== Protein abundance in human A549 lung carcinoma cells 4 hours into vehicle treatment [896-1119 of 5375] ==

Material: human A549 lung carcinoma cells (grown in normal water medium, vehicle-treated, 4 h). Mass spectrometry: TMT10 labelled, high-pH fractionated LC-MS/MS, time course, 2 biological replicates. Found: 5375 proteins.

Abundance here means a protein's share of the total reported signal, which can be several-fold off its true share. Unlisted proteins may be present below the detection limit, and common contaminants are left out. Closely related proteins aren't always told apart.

IGF2R Cation-independent mannose-6-phosphate receptor [P11717] [0.031%]
SF1 Splicing factor 1 [Q15637] [0.031%]
VPS29 Vacuolar protein sorting-associated protein 29 [Q9UBQ0] [0.031%]
STAT3 Signal transducer and activator of transcription 3 [P40763] [0.031%]
PES1 Pescadillo homolog [O00541] [0.031%]
RAB6A Ras-related protein Rab-6A [P20340] [0.031%]
NIFK MKI67 FHA domain-interacting nucleolar phosphoprotein [Q9BYG3] [0.031%]
ACAA2 3-ketoacyl-CoA thiolase, mitochondrial [P42765] [0.03%]
PSMC6 26S proteasome regulatory subunit 10B [P62333] [0.03%]
PSMD4 26S proteasome non-ATPase regulatory subunit 4 [Q5VWC4] [0.03%]
PUM3 Pumilio homolog 3 [Q15397] [0.03%]
AP3D1 AP-3 complex subunit delta-1 [O14617] [0.03%]
SRRM2 Serine/arginine repetitive matrix protein 2 [Q9UQ35] [0.03%]
TPD52L2 Tumor protein D54 [O43399] [0.03%]
CES1 Liver carboxylesterase 1 [P23141] [0.03%]
EIF3I Eukaryotic translation initiation factor 3 subunit I [Q13347] [0.03%]
CDC27 Cell division cycle protein 27 homolog [P30260] [0.03%]
RAB5C Ras-related protein Rab-5C [P51148] [0.03%]
RTRAF RNA transcription, translation and transport factor protein [Q9Y224] [0.03%]
LACTB2 Endoribonuclease LACTB2 [Q53H82] [0.03%]
TPT1 Translationally-controlled tumor protein [P13693] [0.03%]
DNAJB1 DnaJ homolog subfamily B member 1 [P25685] [0.03%]
TCEA1 Transcription elongation factor A protein 1 [P23193] [0.03%]
SEC16A Protein transport protein Sec16A [O15027] [0.03%]
TRNT1 CCA tRNA nucleotidyltransferase 1, mitochondrial [Q96Q11] [0.03%]
ACTL6A Actin-like protein 6A [O96019] [0.03%]
DNAJA2 DnaJ homolog subfamily A member 2 [O60884] [0.03%]
TTC4 Tetratricopeptide repeat protein 4 [O95801] [0.03%]
HECTD1 E3 ubiquitin-protein ligase HECTD1 [Q9ULT8] [0.03%]
ATP5PD ATP synthase peripheral stalk subunit d, mitochondrial [O75947] [0.03%]
SNRNP70 U1 small nuclear ribonucleoprotein 70 kDa [P08621] [0.03%]
ADRM1 Proteasomal ubiquitin receptor ADRM1 [Q16186] [0.03%]
SKP1 S-phase kinase-associated protein 1 [P63208] [0.03%]
ST13/ST13P5/ST13P4 Hsc70-interacting protein [P50502] [0.03%]
IMPA1 Inositol monophosphatase 1 [P29218] [0.03%]
PAICS Bifunctional phosphoribosylaminoimidazole carboxylase/phosphoribosylaminoimidazole succinocarboxamide synthetase [P22234] [0.03%]
TM9SF1 Transmembrane 9 superfamily member 1 [O15321] [0.03%]
MAPRE1 Microtubule-associated protein RP/EB family member 1 [Q15691] [0.03%]
UQCRB Cytochrome b-c1 complex subunit 7 [P14927] [0.03%]
PPME1 Protein phosphatase methylesterase 1 [Q9Y570] [0.029%]
ASNS Asparagine synthetase [glutamine-hydrolyzing] [P08243] [0.029%]
KIF23 Kinesin-like protein KIF23 [Q02241] [0.029%]
SLC7A5 Large neutral amino acids transporter small subunit 1 [Q01650] [0.029%]
SMU1 WD40 repeat-containing protein SMU1 [Q2TAY7] [0.029%]
PSMA5 Proteasome subunit alpha type-5 [P28066] [0.029%]
USP10 Ubiquitin carboxyl-terminal hydrolase 10 [Q14694] [0.029%]
ACTR1A Alpha-centractin [P61163] [0.029%]
DTYMK Thymidylate kinase [P23919] [0.029%]
HSPA14 Heat shock 70 kDa protein 14 [Q0VDF9] [0.029%]
CPSF7 Cleavage and polyadenylation specificity factor subunit 7 [Q8N684] [0.029%]
BLVRB Flavin reductase (NADPH) [P30043] [0.029%]
PDLIM1 PDZ and LIM domain protein 1 [O00151] [0.029%]
POLA1 DNA polymerase alpha catalytic subunit [P09884] [0.029%]
PAK2 Serine/threonine-protein kinase PAK 2 [Q13177] [0.029%]
PDCD5 Programmed cell death protein 5 [O14737] [0.029%]
SRPRB Signal recognition particle receptor subunit beta [Q9Y5M8] [0.029%]
NOMO2 BOS complex subunit NOMO2 [Q5JPE7] [0.029%]
MRPS9 Small ribosomal subunit protein uS9m [P82933] [0.029%]
RRS1 Ribosome biogenesis regulatory protein homolog [Q15050] [0.029%]
ME2 NAD-dependent malic enzyme, mitochondrial [P23368] [0.029%]
TBCD Tubulin-specific chaperone D [Q9BTW9] [0.029%]
SOD1 Superoxide dismutase [Cu-Zn] [P00441] [0.029%]
RPL9 Large ribosomal subunit protein uL6 [P32969] [0.029%]
SRSF2 Serine/arginine-rich splicing factor 2 [Q01130] [0.029%]
RBM12 RNA-binding protein 12 [Q9NTZ6] [0.029%]
ERC1 ELKS/Rab6-interacting/CAST family member 1 [Q8IUD2] [0.029%]
SRSF9 Serine/arginine-rich splicing factor 9 [Q13242] [0.029%]
RNF20 E3 ubiquitin-protein ligase BRE1A [Q5VTR2] [0.029%]
AIFM1 Apoptosis-inducing factor 1, mitochondrial [O95831] [0.029%]
TIAL1 Nucleolysin TIAR [Q01085] [0.029%]
APEX1 DNA repair nuclease/redox regulator APEX1 [P27695] [0.029%]
ADSS2 Adenylosuccinate synthetase isozyme 2 [P30520] [0.028%]
PRPF19 Pre-mRNA-processing factor 19 [Q9UMS4] [0.028%]
ABCC2 ATP-binding cassette sub-family C member 2 [Q92887] [0.028%]
SEPTIN2 Septin-2 [Q15019] [0.028%]
GBF1 Golgi-specific brefeldin A-resistance guanine nucleotide exchange factor 1 [Q92538] [0.028%]
ABR Active breakpoint cluster region-related protein [Q12979] [0.028%]
OPA1 Dynamin-like GTPase OPA1, mitochondrial [O60313] [0.028%]
SH3GL1 Endophilin-A2 [Q99961] [0.028%]
ARPC5 Actin-related protein 2/3 complex subunit 5 [O15511] [0.028%]
LMAN1 Protein ERGIC-53 [P49257] [0.028%]
RPS17 Small ribosomal subunit protein eS17 [P08708] [0.028%]
LARP4B La-related protein 4B [Q92615] [0.028%]
PEPD Xaa-Pro dipeptidase [P12955] [0.028%]
LMCD1 LIM and cysteine-rich domains protein 1 [Q9NZU5] [0.028%]
STOML2 Stomatin-like protein 2, mitochondrial [Q9UJZ1] [0.028%]
ALYREF THO complex subunit 4 [Q86V81] [0.028%]
ACOT9 Acyl-coenzyme A thioesterase 9, mitochondrial [Q9Y305] [0.028%]
DHX29 ATP-dependent RNA helicase DHX29 [Q7Z478] [0.028%]
LIG3 DNA ligase 3 [P49916] [0.028%]
MTHFD1L Monofunctional C1-tetrahydrofolate synthase, mitochondrial [Q6UB35] [0.028%]
NDUFV1 NADH dehydrogenase [ubiquinone] flavoprotein 1, mitochondrial [P49821] [0.028%]
CAPNS1 Calpain small subunit 1 [P04632] [0.028%]
CLTB Clathrin light chain B [P09497] [0.028%]
UTRN Utrophin [P46939] [0.028%]
ERO1A ERO1-like protein alpha [Q96HE7] [0.028%]
RCC1 Regulator of chromosome condensation [P18754] [0.028%]
PRPF4 U4/U6 small nuclear ribonucleoprotein Prp4 [O43172] [0.028%]
UTP11 Probable U3 small nucleolar RNA-associated protein 11 [Q9Y3A2] [0.028%]
UTP15 U3 small nucleolar RNA-associated protein 15 homolog [Q8TED0] [0.028%]
SDHB Succinate dehydrogenase [ubiquinone] iron-sulfur subunit, mitochondrial [P21912] [0.028%]
CYCS Cytochrome c [P99999] [0.028%]
RPL11 Large ribosomal subunit protein uL5 [P62913] [0.028%]
RAB3GAP1 Rab3 GTPase-activating protein catalytic subunit [Q15042] [0.028%]
EIF3H Eukaryotic translation initiation factor 3 subunit H [O15372] [0.027%]
SLC7A11 Cystine/glutamate transporter [Q9UPY5] [0.027%]
PFKM ATP-dependent 6-phosphofructokinase, muscle type [P08237] [0.027%]
NUDT21 Cleavage and polyadenylation specificity factor subunit 5 [O43809] [0.027%]
PFN2 Profilin-2 [P35080] [0.027%]
UBA6 Ubiquitin-like modifier-activating enzyme 6 [A0AVT1] [0.027%]
CNP 2',3'-cyclic-nucleotide 3'-phosphodiesterase [P09543] [0.027%]
APEH Acylamino-acid-releasing enzyme [P13798] [0.027%]
GIGYF2 GRB10-interacting GYF protein 2 [Q6Y7W6] [0.027%]
WNK1 Serine/threonine-protein kinase WNK1 [Q9H4A3] [0.027%]
XPO7 Exportin-7 [Q9UIA9] [0.027%]
SNX6 Sorting nexin-6 [Q9UNH7] [0.027%]
CHD1 Chromodomain-helicase-DNA-binding protein 1 [O14646] [0.027%]
DNAJC8 DnaJ homolog subfamily C member 8 [O75937] [0.027%]
ATAD3A/ATAD3B ATPase family AAA domain-containing protein 3A [Q9NVI7] [0.027%]
AIMP2 Aminoacyl tRNA synthase complex-interacting multifunctional protein 2 [Q13155] [0.027%]
GNAS Guanine nucleotide-binding protein G(s) subunit alpha isoforms short [P63092] [0.027%]
PSMD8 26S proteasome non-ATPase regulatory subunit 8 [P48556] [0.027%]
DYNC1I2 Cytoplasmic dynein 1 intermediate chain 2 [Q13409] [0.027%]
SUCLA2 Succinate--CoA ligase [ADP-forming] subunit beta, mitochondrial [Q9P2R7] [0.027%]
LIMCH1 LIM and calponin homology domains-containing protein 1 [Q9UPQ0] [0.027%]
SNW1 SNW domain-containing protein 1 [Q13573] [0.027%]
CDK1 Cyclin-dependent kinase 1 [P06493] [0.027%]
ANKFY1 Rabankyrin-5 [Q9P2R3] [0.027%]
AKAP13 A-kinase anchor protein 13 [Q12802] [0.027%]
CTSD Cathepsin D [P07339] [0.027%]
RPS21 Small ribosomal subunit protein eS21 [P63220] [0.027%]
SERPINB6 Serpin B6 [P35237] [0.027%]
SH2D4A SH2 domain-containing protein 4A [Q9H788] [0.027%]
FUS RNA-binding protein FUS [P35637] [0.027%]
TPX2 Targeting protein for Xklp2 [Q9ULW0] [0.027%]
FEN1 Flap endonuclease 1 [P39748] [0.027%]
RUFY1 RUN and FYVE domain-containing protein 1 [Q96T51] [0.027%]
CHMP2A Charged multivesicular body protein 2a [O43633] [0.027%]
ERP29 Endoplasmic reticulum resident protein 29 [P30040] [0.027%]
TRAM1 Translocating chain-associated membrane protein 1 [Q15629] [0.027%]
NAPA Alpha-soluble NSF attachment protein [P54920] [0.027%]
NANS N-acetylneuraminate-9-phosphate synthase [Q9NR45] [0.027%]
STT3A Dolichyl-diphosphooligosaccharide--protein glycosyltransferase subunit STT3A [P46977] [0.027%]
GEMIN4 Gem-associated protein 4 [P57678] [0.027%]
PPP2R5D Serine/threonine-protein phosphatase 2A 56 kDa regulatory subunit delta isoform [Q14738] [0.027%]
WDR75 WD repeat-containing protein 75 [Q8IWA0] [0.026%]
DOCK10 Dedicator of cytokinesis protein 10 [Q96BY6] [0.026%]
POLD1 DNA polymerase delta catalytic subunit [P28340] [0.026%]
MPHOSPH10 U3 small nucleolar ribonucleoprotein protein MPP10 [O00566] [0.026%]
ZMPSTE24 CAAX prenyl protease 1 homolog [O75844] [0.026%]
CRIP1 Cysteine-rich protein 1 [P50238] [0.026%]
DPP9 Dipeptidyl peptidase 9 [Q86TI2] [0.026%]
PSMA2 Proteasome subunit alpha type-2 [P25787] [0.026%]
UFD1 Ubiquitin recognition factor in ER-associated degradation protein 1 [Q92890] [0.026%]
LYAR Cell growth-regulating nucleolar protein [Q9NX58] [0.026%]
CPSF3 Cleavage and polyadenylation specificity factor subunit 3 [Q9UKF6] [0.026%]
ILK Scaffold protein ILK [Q13418] [0.026%]
PTMA Prothymosin alpha [P06454] [0.026%]
RAB3GAP2 Rab3 GTPase-activating protein non-catalytic subunit [Q9H2M9] [0.026%]
AP1G1 AP-1 complex subunit gamma-1 [O43747] [0.026%]
BIRC6 Dual E2 ubiquitin-conjugating enzyme/E3 ubiquitin-protein ligase BIRC6 [Q9NR09] [0.026%]
TIMM44 Mitochondrial import inner membrane translocase subunit TIM44 [O43615] [0.026%]
SNX5 Sorting nexin-5 [Q9Y5X3] [0.026%]
AP1M1 AP-1 complex subunit mu-1 [Q9BXS5] [0.026%]
VPS13C Intermembrane lipid transfer protein VPS13C [Q709C8] [0.026%]
FDXR NADPH:adrenodoxin oxidoreductase, mitochondrial [P22570] [0.026%]
ALDH1B1 Aldehyde dehydrogenase X, mitochondrial [P30837] [0.026%]
THOP1 Thimet oligopeptidase [P52888] [0.026%]
WARS1 Tryptophan--tRNA ligase, cytoplasmic [P23381] [0.026%]
GRB2 Growth factor receptor-bound protein 2 [P62993] [0.026%]
PSMA7 Proteasome subunit alpha type-7 [O14818] [0.026%]
CZIB CXXC motif containing zinc binding protein [Q9NWV4] [0.026%]
PSMD5 26S proteasome non-ATPase regulatory subunit 5 [Q16401] [0.026%]
RPL29 Large ribosomal subunit protein eL29 [P47914] [0.026%]
CCDC47 PAT complex subunit CCDC47 [Q96A33] [0.026%]
PDHB Pyruvate dehydrogenase E1 component subunit beta, mitochondrial [P11177] [0.026%]
NNT NAD(P) transhydrogenase, mitochondrial [Q13423] [0.026%]
POLR1E DNA-directed RNA polymerase I subunit RPA49 [Q9GZS1] [0.026%]
GSN Gelsolin [P06396] [0.026%]
PPP6R3 Serine/threonine-protein phosphatase 6 regulatory subunit 3 [Q5H9R7] [0.026%]
RBBP7 Histone-binding protein RBBP7 [Q16576] [0.026%]
ARPC1A Actin-related protein 2/3 complex subunit 1A [Q92747] [0.026%]
SRI Sorcin [P30626] [0.026%]
CBX5 Chromobox protein homolog 5 [P45973] [0.025%]
TRIP10 Cdc42-interacting protein 4 [Q15642] [0.025%]
NCEH1 Neutral cholesterol ester hydrolase 1 [Q6PIU2] [0.025%]
SWAP70 Switch-associated protein 70 [Q9UH65] [0.025%]
MCMBP Mini-chromosome maintenance complex-binding protein [Q9BTE3] [0.025%]
HNRNPDL Heterogeneous nuclear ribonucleoprotein D-like [O14979] [0.025%]
SSBP1 Single-stranded DNA-binding protein, mitochondrial [Q04837] [0.025%]
BASP1 Brain acid soluble protein 1 [P80723] [0.025%]
SCFD1 Sec1 family domain-containing protein 1 [Q8WVM8] [0.025%]
ILKAP Integrin-linked kinase-associated serine/threonine phosphatase 2C [Q9H0C8] [0.025%]
ERP44 Endoplasmic reticulum resident protein 44 [Q9BS26] [0.025%]
OCRL Inositol polyphosphate 5-phosphatase OCRL [Q01968] [0.025%]
ARHGDIA Rho GDP-dissociation inhibitor 1 [P52565] [0.025%]
CYRIB CYFIP-related Rac1 interactor B [Q9NUQ9] [0.025%]
CTR9 RNA polymerase-associated protein CTR9 homolog [Q6PD62] [0.025%]
TM9SF3 Transmembrane 9 superfamily member 3 [Q9HD45] [0.025%]
PMPCB Mitochondrial-processing peptidase subunit beta [O75439] [0.025%]
PTPN1 Tyrosine-protein phosphatase non-receptor type 1 [P18031] [0.025%]
PHF5A PHD finger-like domain-containing protein 5A [Q7RTV0] [0.025%]
HDAC1 Histone deacetylase 1 [Q13547] [0.025%]
AK2 Adenylate kinase 2, mitochondrial [P54819] [0.025%]
ZNF207 BUB3-interacting and GLEBS motif-containing protein ZNF207 [O43670] [0.025%]
MRPS22 Small ribosomal subunit protein mS22 [P82650] [0.025%]
RPS15A Small ribosomal subunit protein uS8 [P62244] [0.025%]
TIMM50 Mitochondrial import inner membrane translocase subunit TIM50 [Q3ZCQ8] [0.025%]
ROCK1 Rho-associated protein kinase 1 [Q13464] [0.025%]
TMX3 Protein disulfide-isomerase TMX3 [Q96JJ7] [0.025%]
MRE11 Double-strand break repair protein MRE11 [P49959] [0.025%]
OTUB1 Ubiquitin thioesterase OTUB1 [Q96FW1] [0.025%]
PCBP2 Poly(rC)-binding protein 2 [Q15366] [0.025%]
PC Pyruvate carboxylase, mitochondrial [P11498] [0.025%]
BAIAP2L1 BAR/IMD domain-containing adapter protein 2-like 1 [Q9UHR4] [0.025%]
ERGIC1 Endoplasmic reticulum-Golgi intermediate compartment protein 1 [Q969X5] [0.025%]
DBN1 Drebrin [Q16643] [0.025%]
IPO4 Importin-4 [Q8TEX9] [0.025%]
THUMPD1 THUMP domain-containing protein 1 [Q9NXG2] [0.025%]
RBM17 Splicing factor 45 [Q96I25] [0.025%]
UMPS Uridine 5'-monophosphate synthase [P11172] [0.025%]
JPT2 Jupiter microtubule associated homolog 2 [Q9H910] [0.025%]
SLC25A11 Mitochondrial 2-oxoglutarate/malate carrier protein [Q02978] [0.025%]
VRK1 Serine/threonine-protein kinase VRK1 [Q99986] [0.025%]